**Probable ATP-dependent RNA helicase DDX4 (DDX4) in Sus scrofa [F1SLL4]**

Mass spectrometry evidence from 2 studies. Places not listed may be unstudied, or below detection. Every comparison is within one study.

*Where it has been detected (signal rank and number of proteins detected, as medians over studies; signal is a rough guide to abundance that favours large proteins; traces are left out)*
* oocytes — #900 of 1700 (1 study)
* stomach pylorus — #1800 of 3000 (1 study)
* ileum — #1900 of 3300 (1 study)
* cecum — #2000 of 3500 (1 study)